# Danio rerio Dynactin 3 (P22) (dctn3)

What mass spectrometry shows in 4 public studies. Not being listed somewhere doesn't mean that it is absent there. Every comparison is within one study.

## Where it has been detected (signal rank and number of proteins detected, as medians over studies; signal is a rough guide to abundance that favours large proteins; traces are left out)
- eye  #1100 of 2700 (1 study)
- ventricle  #1500 of 5000 (1 study)
- liver  #1600 of 5200 (1 study)
- atrium  #1700 of 5300 (1 study)
- larval trunk  #2500 of 5700 (1 study)